== Cbp20, Nuclear cap-binding protein subunit 2, Drosophila melanogaster [Q9V3L6] ==

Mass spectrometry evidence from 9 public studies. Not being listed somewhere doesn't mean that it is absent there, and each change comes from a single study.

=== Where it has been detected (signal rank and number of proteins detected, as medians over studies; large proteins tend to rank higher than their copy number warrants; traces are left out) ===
• prepupa: no. 2400 of 6900 (1 study)
• larva: no. 2100 of 5100 (2 studies, 1900 to 2400)
• S2R+ cells: no. 2300 of 4200 (1 study)
• head: no. 2800 of 5800 (2 studies, 2200 to 3500)

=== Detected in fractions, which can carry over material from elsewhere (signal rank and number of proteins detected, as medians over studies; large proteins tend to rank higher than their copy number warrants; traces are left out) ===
• embryo, nucleus: no. 770 of 3600 (1 study)
• L2-4 cells, final pellet: no. 900 of 3300 (1 study)
• L2-4 cells, chromatin: no. 1000 of 3400 (1 study)

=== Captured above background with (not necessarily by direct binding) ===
• formaldehyde crosslinked vs non-crosslinked, in oligo-dT polyA+ RNA pull-downs from Drosophila S2 cells: 25× (n=3)
• 5' cap0 dsRNA vs 5' hydroxyl dsRNA, in nucleic acid affinity pull-downs from lysates of whole Drosophila melanogaster flies: 88× (n=3)